Macaca mulatta Soluble calcium-activated nucleotidase 1 (CANT1)

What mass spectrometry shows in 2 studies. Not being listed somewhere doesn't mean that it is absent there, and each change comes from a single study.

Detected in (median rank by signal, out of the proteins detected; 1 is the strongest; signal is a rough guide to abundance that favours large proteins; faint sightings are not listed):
- ileocecum  #1400 of 5300 (1 study)
- thyroid gland  #2100 of 5000 (1 study)
- pancreas  #2600 of 5300 (1 study)
- stomach  #3000 of 6600 (1 study)
- duodenum  #3800 of 5900 (1 study)
- pituitary gland  #4900 of 7200 (1 study)

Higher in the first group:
- gestation day 110 vs day 85 [albumin-depleted amniotic fluid from pregnant rhesus macaques]: 1.4x (n=7)
- gestation day 135 vs day 85 [albumin-depleted amniotic fluid from pregnant rhesus macaques]: 1.5x (n=7)